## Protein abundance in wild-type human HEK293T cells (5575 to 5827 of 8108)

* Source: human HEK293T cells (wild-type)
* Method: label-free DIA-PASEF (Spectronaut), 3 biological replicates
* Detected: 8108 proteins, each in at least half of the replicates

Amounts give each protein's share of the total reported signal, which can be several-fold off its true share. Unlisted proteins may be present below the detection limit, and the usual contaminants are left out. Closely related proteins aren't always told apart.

5575. KBTBD11 (Kelch repeat and BTB domain-containing protein 11) — 15 ppm
5576. TMA7 (Translation machinery-associated protein 7) — 15 ppm
5577. EHD2 (EH domain-containing protein 2) — 15 ppm
5578. TECPR1 (Tectonin beta-propeller repeat-containing protein 1) — 15 ppm
5579. ZFYVE9 (Zinc finger FYVE domain-containing protein 9) — 15 ppm
5580. TM9SF4 (Transmembrane 9 superfamily member 4) — 15 ppm
5581. BOLA3 (BolA-like protein 3) — 15 ppm
5582. PAFAH2 (Platelet-activating factor acetylhydrolase 2, cytoplasmic) — 15 ppm
5583. SLC25A40 (Mitochondrial glutathione transporter SLC25A40) — 15 ppm
5584. WDR19 (WD repeat-containing protein 19) — 15 ppm
5585. COL6A1 (Collagen alpha-1(VI) chain) — 15 ppm
5586. B8XCX8 (EPC1/ASXL2b fusion protein) — 15 ppm
5587. SNX15 (Sorting nexin-15) — 15 ppm
5588. METTL21A (Protein N-lysine methyltransferase METTL21A) — 15 ppm
5589. SUMF1 (Formylglycine-generating enzyme) — 15 ppm
5590. COL14A1 (Collagen alpha-1(XIV) chain) — 15 ppm
5591. TPPP3 (Tubulin polymerization-promoting protein family member 3) — 15 ppm
5592. DCAF5 (DDB1- and CUL4-associated factor 5) — 15 ppm
5593. GCC1 (GRIP and coiled-coil domain-containing protein 1) — 15 ppm
5594. PLEKHA1 (Pleckstrin homology domain-containing family A member 1) — 15 ppm
5595. DCAF10 (DDB1- and CUL4-associated factor 10) — 15 ppm
5596. ZNF654 (Zinc finger protein 654) — 14 ppm
5597. RAC3 (Ras-related C3 botulinum toxin substrate 3) — 14 ppm
5598. NAB2 (NGFI-A-binding protein 2) — 14 ppm
5599. DLG5 (Disks large homolog 5) — 14 ppm
5600. KBTBD8 (Kelch repeat and BTB domain-containing protein 8) — 14 ppm
5601. DYNLT3 (Dynein light chain Tctex-type 3) — 14 ppm
5602. TAF9B (Transcription initiation factor TFIID subunit 9B) — 14 ppm
5603. SNRPC (Small nuclear ribonucleoprotein polypeptide C) — 14 ppm
5604. DCUN1D4 (DCN1-like protein 4) — 14 ppm
5605. PLEKHF1 (Pleckstrin homology domain-containing family F member 1) — 14 ppm
5606. FANCA (Fanconi anemia group A protein) — 14 ppm
5607. ARHGAP21 (Rho GTPase activating protein 21) — 14 ppm
5608. NFAT5 (Nuclear factor of activated T-cells 5) — 14 ppm
5609. ITPR3 (Inositol 1,4,5-trisphosphate-gated calcium channel ITPR3) — 14 ppm
5610. DYRK1A (Dual specificity tyrosine-phosphorylation-regulated kinase 1A) — 14 ppm
5611. DCAF11 (DDB1- and CUL4-associated factor 11) — 14 ppm
5612. ALKBH6 (Probable RNA/DNA demethylase ALKBH6) — 14 ppm
5613. TTC7B (Tetratricopeptide repeat protein 7B) — 14 ppm
5614. MPP7 (MAGUK p55 subfamily member 7) — 14 ppm
5615. DHCR24 (Delta(24)-sterol reductase) — 14 ppm
5616. N4BP2 (NEDD4-binding protein 2) — 14 ppm
5617. SLC7A6OS (Probable RNA polymerase II nuclear localization protein SLC7A6OS) — 14 ppm
5618. ATP6AP2 (Renin receptor) — 14 ppm
5619. IGSF8 (Immunoglobulin superfamily member 8) — 14 ppm
5620. LPCAT2 (Lysophosphatidylcholine acyltransferase 2) — 14 ppm
5621. SFT2D3 (Vesicle transport protein SFT2C) — 14 ppm
5622. KIF3B (Kinesin-like protein KIF3B) — 14 ppm
5623. OPTN (Optineurin) — 14 ppm
5624. CTIF (CBP80/20-dependent translation initiation factor) — 14 ppm
5625. KLRG2 (Killer cell lectin-like receptor subfamily G member 2) — 14 ppm
5626. KCTD5 (BTB/POZ domain-containing protein KCTD5) — 14 ppm
5627. TAF1A (TATA box-binding protein-associated factor RNA polymerase I subunit A) — 14 ppm
5628. QRICH1 (Transcriptional regulator QRICH1) — 14 ppm
5629. SRFBP1 (Serum response factor-binding protein 1) — 14 ppm
5630. STRADA (STE20-related kinase adapter protein alpha) — 14 ppm
5631. SERINC1 (Serine incorporator 1) — 14 ppm
5632. MIF4GD (MIF4G domain-containing protein) — 14 ppm
5633. PLCD1 (1-phosphatidylinositol 4,5-bisphosphate phosphodiesterase delta-1) — 14 ppm
5634. RLF (Zinc finger protein Rlf) — 14 ppm
5635. E2F3 (Transcription factor E2F3) — 14 ppm
5636. DNAJC19 (Mitochondrial import inner membrane translocase subunit TIM14) — 14 ppm
5637. XXYLT1 (Xyloside xylosyltransferase 1) — 14 ppm
5638. PPP2R5A (Serine/threonine-protein phosphatase 2A 56 kDa regulatory subunit alpha isoform) — 14 ppm
5639. EVI5 (Ecotropic viral integration site 5 protein homolog) — 14 ppm
5640. FRMD8 (FERM domain-containing protein 8) — 14 ppm
5641. TTF1 (Transcription termination factor 1) — 14 ppm
5642. SIK3 (Serine/threonine-protein kinase SIK3) — 14 ppm
5643. TSC22D1 (TSC22 domain family protein 1) — 14 ppm
5644. PEX12 (Peroxisome assembly protein 12) — 14 ppm
5645. CCDC8 (Coiled-coil domain containing protein 8) — 14 ppm
5646. INTS6L (Integrator complex subunit 6-like) — 14 ppm
5647. TCP11L2 (T-complex protein 11-like protein 2) — 14 ppm
5648. ZNF777 (Zinc finger protein 777) — 14 ppm
5649. COQ7 (NADPH-dependent 3-demethoxyubiquinone 3-hydroxylase, mitochondrial) — 14 ppm
5650. TBC1D17 (TBC1 domain family member 17) — 14 ppm
5651. YES1 (Tyrosine-protein kinase Yes) — 14 ppm
5652. LMO4 (LIM domain transcription factor LMO4) — 14 ppm
5653. DONSON (Protein downstream neighbor of Son) — 14 ppm
5654. NUMBL (Numb-like protein) — 14 ppm
5655. JMJD4 (2-oxoglutarate and iron-dependent oxygenase JMJD4) — 14 ppm
5656. PGS1 (CDP-diacylglycerol--glycerol-3-phosphate 3-phosphatidyltransferase, mitochondrial) — 14 ppm
5657. COX7B (Cytochrome c oxidase subunit 7B, mitochondrial) — 14 ppm
5658. BMP2K (BMP-2-inducible protein kinase) — 14 ppm
5659. ZMIZ1 (Zinc finger MIZ domain-containing protein 1) — 14 ppm
5660. LRRC8C (Volume-regulated anion channel subunit LRRC8C) — 14 ppm
5661. MRPL34 (Large ribosomal subunit protein bL34m) — 14 ppm
5662. BARD1 (BRCA1-associated RING domain protein 1) — 14 ppm
5663. UBE2W (Ubiquitin-conjugating enzyme E2 W) — 14 ppm
5664. C5orf22 (UPF0489 protein C5orf22) — 14 ppm
5665. WWOX (WW domain-containing oxidoreductase) — 14 ppm
5666. NRGN (Neurogranin) — 14 ppm
5667. ADAP2 (Arf-GAP with dual PH domain-containing protein 2) — 14 ppm
5668. YIF1B (Protein YIF1B) — 14 ppm
5669. EAPP (E2F-associated phosphoprotein) — 14 ppm
5670. ABCC10 (ATP-binding cassette sub-family C member 10) — 14 ppm
5671. RPAIN (RPA-interacting protein) — 14 ppm
5672. FKBP14 (Peptidyl-prolyl cis-trans isomerase FKBP14) — 14 ppm
5673. ZNF593 (Zinc finger protein 593) — 14 ppm
5674. MFSD8 (Major facilitator superfamily domain containing 8) — 14 ppm
5675. PTMS (Parathymosin) — 14 ppm
5676. WDR59 (GATOR2 complex protein WDR59) — 14 ppm
5677. MECP2 (Methyl-CpG-binding protein 2) — 14 ppm
5678. EPHA2 (Ephrin type-A receptor 2) — 14 ppm
5679. FLJ10357 (Rho guanine nucleotide exchange factor 40) — 14 ppm
5680. UBTD2 (Ubiquitin domain-containing protein 2) — 14 ppm
5681. LZTR1 (Leucine-zipper-like transcriptional regulator 1) — 14 ppm
5682. SH3D19 (SH3 domain containing 19) — 14 ppm
5683. P3H4 (Endoplasmic reticulum protein SC65) — 14 ppm
5684. FAM193A (Family with sequence similarity 193 member A) — 14 ppm
5685. ANAPC10 (Anaphase-promoting complex subunit 10) — 14 ppm
5686. MAP3K6 (Mitogen-activated protein kinase kinase kinase 6) — 14 ppm
5687. CEP131 (Centrosomal protein of 131 kDa) — 14 ppm
5688. INPP5B (Type II inositol 1,4,5-trisphosphate 5-phosphatase) — 14 ppm
5689. SLC7A3 (Cationic amino acid transporter 3) — 14 ppm
5690. GMPR (GMP reductase 1) — 14 ppm
5691. ARVCF (Splicing regulator ARVCF) — 14 ppm
5692. TXNDC16 (Thioredoxin domain-containing protein 16) — 14 ppm
5693. RAB28 (Ras-related protein Rab-28) — 14 ppm
5694. NAT14 (Probable N-acetyltransferase 14) — 14 ppm
5695. ADNP2 (Activity-dependent neuroprotector homeobox protein 2) — 14 ppm
5696. ZRSR2 (U2 small nuclear ribonucleoprotein auxiliary factor 35 kDa subunit-related protein 2) — 14 ppm
5697. NFIA (Nuclear factor 1 A-type) — 14 ppm
5698. CBR4 (3-oxoacyl-[acyl-carrier-protein] reductase) — 14 ppm
5699. NEXN (Nexilin) — 14 ppm
5700. FHL3 (Four and a half LIM domains protein 3) — 14 ppm
5701. COBLL1 (Cordon-bleu protein-like 1) — 14 ppm
5702. HEATR5A (HEAT repeat-containing protein 5A) — 14 ppm
5703. DCLRE1A (DNA cross-link repair 1A protein) — 14 ppm
5704. UQCR10 (Cytochrome b-c1 complex subunit 9) — 14 ppm
5705. KIAA1211 (KIAA1211 protein) — 14 ppm
5706. PEX11B (Peroxisomal membrane protein 11B) — 14 ppm
5707. EN2 (Homeobox protein engrailed-2) — 14 ppm
5708. RAB8B (Ras-related protein Rab-8B) — 14 ppm
5709. TMEM11 (Transmembrane protein 11, mitochondrial) — 14 ppm
5710. ZFP64 (Zinc finger protein 64) — 14 ppm
5711. CERS2 (Ceramide synthase 2) — 14 ppm
5712. PARD6B (Partitioning defective 6 homolog beta) — 14 ppm
5713. CDT1 (DNA replication factor Cdt1) — 14 ppm
5714. CENPC (Centromere protein C) — 14 ppm
5715. RHBDD2 (Rhomboid domain-containing protein 2) — 14 ppm
5716. SMYD2 (N-lysine methyltransferase SMYD2) — 14 ppm
5717. MTG2 (Mitochondrial ribosome-associated GTPase 2) — 14 ppm
5718. APBA2 (Amyloid-beta A4 precursor protein-binding family A member 2) — 14 ppm
5719. RAD54L (DNA repair and recombination protein RAD54-like) — 14 ppm
5720. RASSF2 (Ras association domain-containing protein 2) — 14 ppm
5721. TRIT1 (tRNA dimethylallyltransferase) — 14 ppm
5722. PI4K2B (Phosphatidylinositol 4-kinase type 2-beta) — 14 ppm
5723. CD109 (CD109 antigen) — 14 ppm
5724. CUEDC1 (CUE domain-containing protein 1) — 14 ppm
5725. ND2 (NADH-ubiquinone oxidoreductase chain 2) — 14 ppm
5726. BORCS7 (BLOC-1-related complex subunit 7) — 14 ppm
5727. URGCP (Up-regulator of cell proliferation) — 14 ppm
5728. DMAC1 (Distal membrane-arm assembly complex protein 1) — 14 ppm
5729. DLG3 (Disks large homolog 3) — 14 ppm
5730. ARID4A (AT-rich interactive domain-containing protein 4A) — 14 ppm
5731. CINP (Cyclin-dependent kinase 2-interacting protein) — 14 ppm
5732. CTSH (Cathepsin H) — 14 ppm
5733. CCM2 (Cerebral cavernous malformations 2 protein) — 14 ppm
5734. SRRD (SRR1-like protein) — 14 ppm
5735. INO80 (Chromatin-remodeling ATPase INO80) — 14 ppm
5736. NEIL2 (Endonuclease 8-like 2) — 14 ppm
5737. WDFY2 (WD repeat and FYVE domain-containing protein 2) — 14 ppm
5738. LRRC41 (Leucine-rich repeat-containing protein 41) — 14 ppm
5739. CPD (Carboxypeptidase D) — 14 ppm
5740. KLHL12 (Kelch-like protein 12) — 14 ppm
5741. STARD10 (START domain-containing protein 10) — 14 ppm
5742. RAMAC (RNA guanine-N7 methyltransferase activating subunit) — 14 ppm
5743. CSPG4 (Chondroitin sulfate proteoglycan 4) — 14 ppm
5744. IQSEC1 (IQ motif and SEC7 domain-containing protein 1) — 14 ppm
5745. ANKRD16 (Ankyrin repeat domain-containing protein 16) — 14 ppm
5746. TATDN2 (3'-5' RNA nuclease TATDN2) — 14 ppm
5747. WNK3 (Serine/threonine-protein kinase WNK3) — 14 ppm
5748. PPM1H (Protein phosphatase 1H) — 13 ppm
5749. DCLK1 (Serine/threonine-protein kinase DCLK1) — 13 ppm
5750. B4DTJ1 (cDNA FLJ59980, highly similar to Mps one binder kinase activator-like 2) — 13 ppm
5751. ABRAXAS1 (BRCA1-A complex subunit Abraxas 1) — 13 ppm
5752. SLC44A1 (Choline transporter-like protein 1) — 13 ppm
5753. CTDSPL2 (CTD small phosphatase-like protein 2) — 13 ppm
5754. NDE1 (Nuclear distribution protein nudE homolog 1) — 13 ppm
5755. WDFY3 (WD repeat and FYVE domain-containing protein 3) — 13 ppm
5756. FHIP1B (FHF complex subunit HOOK-interacting protein 1B) — 13 ppm
5757. CLTCL1 (Clathrin heavy chain 2) — 13 ppm
5758. RCOR2 (REST corepressor 2) — 13 ppm
5759. CIB1 (Calcium and integrin-binding protein 1) — 13 ppm
5760. FAM3C (Protein FAM3C) — 13 ppm
5761. AKAP10 (A-kinase anchor protein 10, mitochondrial) — 13 ppm
5762. ERVK3-1 (Endogenous retrovirus group K3 member 1) — 13 ppm
5763. TMEM177 (Transmembrane protein 177) — 13 ppm
5764. KCTD9 (BTB/POZ domain-containing protein KCTD9) — 13 ppm
5765. MRS2 (Magnesium transporter MRS2 homolog, mitochondrial) — 13 ppm
5766. ANKRD11 (Ankyrin repeat domain-containing protein 11) — 13 ppm
5767. QPCTL (Glutaminyl-peptide cyclotransferase-like protein) — 13 ppm
5768. KIF16B (Kinesin-like protein KIF16B) — 13 ppm
5769. SCML1 (Sex comb on midleg-like protein 1) — 13 ppm
5770. HEXD (Hexosaminidase D) — 13 ppm
5771. SNX7 (Sorting nexin-7) — 13 ppm
5772. R3HCC1L (Coiled-coil domain-containing protein R3HCC1L) — 13 ppm
5773. CECR2 (Chromatin remodeling regulator CECR2) — 13 ppm
5774. HEL-S-272 (Phosphoglycerate kinase) — 13 ppm
5775. MAPDA (N6-Methyl-AMP deaminase) — 13 ppm
5776. DSC2 (Desmocollin-2) — 13 ppm
5777. UBE2L6 (Ubiquitin/ISG15-conjugating enzyme E2 L6) — 13 ppm
5778. PTPN9 (Tyrosine-protein phosphatase non-receptor type 9) — 13 ppm
5779. EFR3A (Protein EFR3 homolog A) — 13 ppm
5780. SAGE1 (Sarcoma antigen 1) — 13 ppm
5781. KDM1B (Lysine-specific histone demethylase 2) — 13 ppm
5782. VANGL1 (Vang-like protein 1) — 13 ppm
5783. RMI1 (RecQ-mediated genome instability protein 1) — 13 ppm
5784. CLMN (Calmin) — 13 ppm
5785. RAD1 (Cell cycle checkpoint protein RAD1) — 13 ppm
5786. BCL9 (B-cell CLL/lymphoma 9 protein) — 13 ppm
5787. LRRC42 (Leucine-rich repeat-containing protein 42) — 13 ppm
5788. TAOK3 (Serine/threonine-protein kinase TAO3) — 13 ppm
5789. GARRE1 (Granule associated Rac and RHOG effector protein 1) — 13 ppm
5790. TTL (Tubulin--tyrosine ligase) — 13 ppm
5791. DESI2 (Deubiquitinase DESI2) — 13 ppm
5792. ZBED1 (E3 SUMO-protein ligase ZBED1) — 13 ppm
5793. NFIC (Nuclear factor 1 C-type) — 13 ppm
5794. MDK (Midkine) — 13 ppm
5795. ESCO2 (N-acetyltransferase ESCO2) — 13 ppm
5796. ZNF451 (E3 SUMO-protein ligase ZNF451) — 13 ppm
5797. MET (Hepatocyte growth factor receptor) — 13 ppm
5798. TAF1 (Transcription initiation factor TFIID subunit 1) — 13 ppm
5799. SRSF12 (Serine/arginine-rich splicing factor 12) — 13 ppm
5800. UBE2J2 (Ubiquitin-conjugating enzyme E2 J2) — 13 ppm
5801. TUSC2 (Tumor suppressor candidate 2) — 13 ppm
5802. RNF31 (E3 ubiquitin-protein ligase RNF31) — 13 ppm
5803. LRP1 (Prolow-density lipoprotein receptor-related protein 1) — 13 ppm
5804. LZTS2 (Leucine zipper putative tumor suppressor 2) — 13 ppm
5805. CRYL1 (Lambda-crystallin homolog) — 13 ppm
5806. ARHGAP22 (Rho GTPase-activating protein 22) — 13 ppm
5807. BACH1 (Transcription regulator protein BACH1) — 13 ppm
5808. SSH3 (Protein phosphatase Slingshot homolog 3) — 13 ppm
5809. UBAC2 (Ubiquitin-associated domain-containing protein 2) — 13 ppm
5810. PRXL2B (Prostamide/prostaglandin F synthase) — 13 ppm
5811. MBIP (MAP3K12 binding inhibitory protein 1, isoform CRA_b) — 13 ppm
5812. AIRIM (AFG2-interacting ribosome maturation factor) — 13 ppm
5813. CFAP410 (Cilia- and flagella-associated protein 410) — 13 ppm
5814. MCUR1 (Mitochondrial calcium uniporter regulator 1) — 13 ppm
5815. NPRL3 (GATOR1 complex protein NPRL3) — 13 ppm
5816. B2M (Beta-2-microglobulin) — 13 ppm
5817. ODF2 (Outer dense fiber protein 2) — 13 ppm
5818. BAK1 (Bcl-2 homologous antagonist/killer) — 13 ppm
5819. ZNF511 (Zinc finger protein 511) — 13 ppm
5820. MLLT1 (Protein ENL) — 13 ppm
5821. RAB12 (Ras-related protein Rab-12) — 13 ppm
5822. SMPD4 (Sphingomyelin phosphodiesterase 4) — 13 ppm
5823. DEPDC5 (GATOR1 complex protein DEPDC5) — 13 ppm
5824. ALG9 (Alpha-1,2-mannosyltransferase ALG9) — 13 ppm
5825. SLC25A14 (Brain mitochondrial carrier protein 1) — 13 ppm
5826. SNTA1 (Alpha-1-syntrophin) — 13 ppm
5827. GPATCH2 (G patch domain-containing protein 2) — 13 ppm